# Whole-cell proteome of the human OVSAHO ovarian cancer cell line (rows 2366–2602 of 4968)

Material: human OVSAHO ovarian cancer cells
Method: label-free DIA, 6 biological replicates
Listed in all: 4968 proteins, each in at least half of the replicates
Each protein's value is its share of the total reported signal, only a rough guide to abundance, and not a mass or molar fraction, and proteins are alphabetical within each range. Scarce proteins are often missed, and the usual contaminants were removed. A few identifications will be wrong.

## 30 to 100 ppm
gene,name
AACS,Acetoacetyl-CoA synthetase
ABCB10,"ATP-binding cassette sub-family B member 10, mitochondrial"
ABHD10,"Palmitoyl-protein thioesterase ABHD10, mitochondrial"
ABHD12,Lysophosphatidylserine lipase ABHD12
ACO1,Cytoplasmic aconitate hydratase
ACP2,Lysosomal acid phosphatase
ACSF2,"Medium-chain acyl-CoA ligase ACSF2, mitochondrial"
ACYP1,Acylphosphatase-1
ADD3,Gamma-adducin
AGFG1,Arf-GAP domain and FG repeat-containing protein 1
AGL,Glycogen debranching enzyme
AKAP8L,A-kinase anchor protein 8-like
AP3S1,AP-3 complex subunit sigma-1
ARIH1,E3 ubiquitin-protein ligase ARIH1
ARK2N,Protein ARK2N
ARL5A,ADP-ribosylation factor-like protein 5A
ARL6IP1,ADP-ribosylation factor-like protein 6-interacting protein 1
ARL6IP5,PRA1 family protein 3
ARRB1,Beta-arrestin-1
ATP6AP1,V-type proton ATPase subunit S1
ATP6V0D1,V-type proton ATPase subunit d 1
BCAS2,Pre-mRNA-splicing factor SPF27
BNIP1,Vesicle transport protein SEC20
BTAF1,TATA-binding protein-associated factor 172
BTF3,Transcription factor BTF3
BYSL,Bystin
CCDC134,Coiled-coil domain-containing protein 134
CCS,Copper chaperone for superoxide dismutase
CD81,CD81 antigen
CDK7,Cyclin-dependent kinase 7
CEMIP,Cell migration-inducing and hyaluronan-binding protein
CMTR1,Cap-specific mRNA (nucleoside-2'-O-)-methyltransferase 1
COA3,"Cytochrome c oxidase assembly factor 3 homolog, mitochondrial"
COL26A1,Collagen alpha-1(XXVI) chain
COPS5,COP9 signalosome complex subunit 5
COPS7A,COP9 signalosome complex subunit 7a
CPS1,"Carbamoyl-phosphate synthase [ammonia], mitochondrial"
CRIP1,Cysteine-rich protein 1
CRNKL1,Crooked neck-like protein 1
CST3,Cystatin-C
CSTF3,Cleavage stimulation factor subunit 3
CYB5R1,NADH-cytochrome b5 reductase 1
DCAF13,DDB1- and CUL4-associated factor 13
DCLK2,Serine/threonine-protein kinase DCLK2
DDX20,Probable ATP-dependent RNA helicase DDX20
DDX41,Probable ATP-dependent RNA helicase DDX41
DDX49,Probable ATP-dependent RNA helicase DDX49
DDX56,Probable ATP-dependent RNA helicase DDX56
DIP2B,Disco-interacting protein 2 homolog B
DNAJB6,DnaJ homolog subfamily B member 6
DNAJC10,DnaJ homolog subfamily C member 10
DNTTIP2,Deoxynucleotidyltransferase terminal-interacting protein 2
DPCD,Protein DPCD
DPP7,Dipeptidyl peptidase 2
DPP9,Dipeptidyl peptidase 9
DR1,Protein Dr1
DUSP3,Dual specificity protein phosphatase 3
EIF2D,Eukaryotic translation initiation factor 2D
ENO3,Beta-enolase
EPB41L1,Band 4.1-like protein 1
EPB41L2,Band 4.1-like protein 2
ERG28,Ergosterol biosynthetic protein 28 homolog
FBXO22,F-box only protein 22
FDFT1,Squalene synthase
FHL2,Four and a half LIM domains protein 2
FIP1L1,Pre-mRNA 3'-end-processing factor FIP1
FKBP9,Peptidyl-prolyl cis-trans isomerase FKBP9
FLII,Protein flightless-1 homolog
FXN,"Frataxin, mitochondrial"
GBF1,Golgi-specific brefeldin A-resistance guanine nucleotide exchange factor 1
GBP1,Guanylate-binding protein 1
GCAT,"2-amino-3-ketobutyrate coenzyme A ligase, mitochondrial"
GIT1,ARF GTPase-activating protein GIT1
GLG1,Golgi apparatus protein 1
GLYR1,Cytokine-like nuclear factor N-PAC
GPT2,Alanine aminotransferase 2
HAX1,HCLS1-associated protein X-1
HDGFL2,Hepatoma-derived growth factor-related protein 2
HEBP1,Heme-binding protein 1
HEXA,Beta-hexosaminidase subunit alpha
HIP1,Huntingtin-interacting protein 1
HIP1R,Huntingtin-interacting protein 1-related protein
HLA-A,"HLA class I histocompatibility antigen, A alpha chain"
HMOX2,Heme oxygenase 2
HPCAL1,Hippocalcin-like protein 1
HSP90AB4P,Putative heat shock protein HSP 90-beta 4
HTATSF1,17S U2 SnRNP complex component HTATSF1
IFT25,Intraflagellar transport protein 25 homolog
IGFBP2,Insulin-like growth factor-binding protein 2
IK,Protein Red
IKBIP,Inhibitor of nuclear factor kappa-B kinase-interacting protein
INTS9,Integrator complex subunit 9
ITGA3,Integrin alpha-3
ITGAV,Integrin alpha-V
ITGB4,Integrin beta-4
KANK2,KN motif and ankyrin repeat domain-containing protein 2
KCT2,Keratinocyte-associated transmembrane protein 2
KIFBP,KIF-binding protein
KPNA1,Importin subunit alpha-5
LACTB2,Endoribonuclease LACTB2
LAMTOR3,Ragulator complex protein LAMTOR3
LCLAT1,Lysocardiolipin acyltransferase 1
LCP1/PLS3,Plastin-2
LEMD2,LEM domain-containing protein 2
LETMD1,LETM1 domain-containing protein 1
LGALS3,Galectin-3
LHPP,Phospholysine phosphohistidine inorganic pyrophosphate phosphatase
LIMCH1,LIM and calponin homology domains-containing protein 1
LSG1,Large subunit GTPase 1 homolog
LTBP4,Latent-transforming growth factor beta-binding protein 4
M6PR,Cation-dependent mannose-6-phosphate receptor
MAPK14,Mitogen-activated protein kinase 14
MBD2,Methyl-CpG-binding domain protein 2
MEAK7,MTOR-associated protein MEAK7
MECOM,Histone-lysine N-methyltransferase MECOM
MEOX2,Homeobox protein MOX-2
METTL1,tRNA (guanine-N(7)-)-methyltransferase
MIER1,Mesoderm induction early response protein 1
MRPL15,Large ribosomal subunit protein uL15m
MRPL39,Large ribosomal subunit protein mL39
MRPL46,Large ribosomal subunit protein mL46
MRPS30,Large ribosomal subunit protein mL65
MTAP,S-methyl-5'-thioadenosine phosphorylase
MTIF2,"Translation initiation factor IF-2, mitochondrial"
MTX2,Metaxin-2
MYEF2,Myelin expression factor 2
NCAPG,Condensin complex subunit 3
NDC1,Nucleoporin NDC1
NDUFAF3,NADH dehydrogenase [ubiquinone] 1 alpha subcomplex assembly factor 3
NDUFS4,"NADH dehydrogenase [ubiquinone] iron-sulfur protein 4, mitochondrial"
NELFCD,Negative elongation factor C/D
NEU1,Sialidase-1
NIFK,MKI67 FHA domain-interacting nucleolar phosphoprotein
NKRF,NF-kappa-B-repressing factor
NLN,"Neurolysin, mitochondrial"
NMD3,60S ribosomal export protein NMD3
NMI,N-myc-interactor
NOL11,Nucleolar protein 11
NOL6,Nucleolar protein 6
NT5C,"5'(3')-deoxyribonucleotidase, cytosolic type"
NUP210,Nuclear pore membrane glycoprotein 210
NUP54,Nucleoporin p54
NXF1,Nuclear RNA export factor 1
OCIAD1,OCIA domain-containing protein 1
OSBP2,Oxysterol-binding protein 2
OSTF1,Osteoclast-stimulating factor 1
PARL,"Presenilin-associated rhomboid-like protein, mitochondrial"
PC,"Pyruvate carboxylase, mitochondrial"
PDXDC1,Pyridoxal-dependent decarboxylase domain-containing protein 1
PIK3R2,Phosphatidylinositol 3-kinase regulatory subunit beta
PITPNB,Phosphatidylinositol transfer protein beta isoform
PKN2,Serine/threonine-protein kinase N2
PLCD3,"1-phosphatidylinositol 4,5-bisphosphate phosphodiesterase delta-3"
PLEKHA6,Pleckstrin homology domain-containing family A member 6
POLA1,DNA polymerase alpha catalytic subunit
POLR2E,"DNA-directed RNA polymerases I, II, and III subunit RPABC1"
POLR2G,DNA-directed RNA polymerase II subunit RPB7
POLR2J,DNA-directed RNA polymerase II subunit RPB11-a
PPFIA1,Liprin-alpha-1
PPOX,Protoporphyrinogen oxidase
PPP2R5A,Serine/threonine-protein phosphatase 2A 56 kDa regulatory subunit alpha isoform
PRPF38A,Pre-mRNA-splicing factor 38A
PRPF38B,Pre-mRNA-splicing factor 38B
PRPF4,U4/U6 small nuclear ribonucleoprotein Prp4
PRPS1,Ribose-phosphate pyrophosphokinase 1
PSMB9,Proteasome subunit beta type-9
PSMD9,26S proteasome non-ATPase regulatory subunit 9
PSMG2,Proteasome assembly chaperone 2
PSPH,Phosphoserine phosphatase
PTDSS1,Phosphatidylserine synthase 1
PWP2,Periodic tryptophan protein 2 homolog
RAB1B,Ras-related protein Rab-1B
RAB5B,Ras-related protein Rab-5B
RABGGTA,Geranylgeranyl transferase type-2 subunit alpha
RAP1GDS1,Rap1 GTPase-GDP dissociation stimulator 1
RBKS,Ribokinase
RBM17,Splicing factor 45
RBM25,RNA-binding protein 25
RIOX2,Ribosomal oxygenase 2
RNASEH2C,Ribonuclease H2 subunit C
ROCK2,Rho-associated protein kinase 2
RPA3,Replication protein A 14 kDa subunit
RPL7L1,Ribosomal protein uL30-like
RPRD2,Regulation of nuclear pre-mRNA domain-containing protein 2
RPTOR,Regulatory-associated protein of mTOR
RRS1,Ribosome biogenesis regulatory protein homolog
RTF1,RNA polymerase-associated protein RTF1 homolog
RTN3,Reticulon-3
SEH1L,Nucleoporin SEH1
SEPTIN11,Septin-11
SF3A2,Splicing factor 3A subunit 2
SIGMAR1,Sigma non-opioid intracellular receptor 1
SKIC3,Superkiller complex protein 3
SNF8,Vacuolar-sorting protein SNF8
SNTB2,Beta-2-syntrophin
SNX17,Sorting nexin-17
SRPK2,SRSF protein kinase 2
SRRM1,Serine/arginine repetitive matrix protein 1
STON2,Stonin-2
STX17,Syntaxin-17
TBC1D9B,TBC1 domain family member 9B
THG1L,Probable tRNA(His) guanylyltransferase
THOC3,THO complex subunit 3
TMEM11,"Transmembrane protein 11, mitochondrial"
TMEM230,Transmembrane protein 230
TMEM70,"Transmembrane protein 70, mitochondrial"
TMX3,Protein disulfide-isomerase TMX3
TMX4,Thioredoxin-related transmembrane protein 4
TNIK,TRAF2 and NCK-interacting protein kinase
TP53I3,Quinone oxidoreductase PIG3
TPM2,Tropomyosin beta chain
TPX2,Targeting protein for Xklp2
TRA2A,Transformer-2 protein homolog alpha
TRAPPC8,Trafficking protein particle complex subunit 8
TRMT1,tRNA (guanine(26)-N(2))-dimethyltransferase
TUBB6,Tubulin beta-6 chain
TWF2,Twinfilin-2
TXNRD1,"Thioredoxin reductase 1, cytoplasmic"
UBE2C,Ubiquitin-conjugating enzyme E2 C
UBE2Q1,Ubiquitin-conjugating enzyme E2 Q1
UBFD1,Ubiquitin domain-containing protein UBFD1
UBL4A,Ubiquitin-like protein 4A
UBXN6,UBX domain-containing protein 6
UCK2,Uridine-cytidine kinase 2
UNG,Uracil-DNA glycosylase
USP10,Ubiquitin carboxyl-terminal hydrolase 10
USP48,Ubiquitin carboxyl-terminal hydrolase 48
UTP3,Something about silencing protein 10
VAMP7,Vesicle-associated membrane protein 7
WBP11,WW domain-binding protein 11
WDR33,pre-mRNA 3' end processing protein WDR33
WDR36,WD repeat-containing protein 36
WDR45,WD repeat domain phosphoinositide-interacting protein 4
WDR6,tRNA (34-2'-O)-methyltransferase regulator WDR6
WRNIP1,ATPase WRNIP1
ZNF384,Zinc finger protein 384
ZNF638,Zinc finger protein 638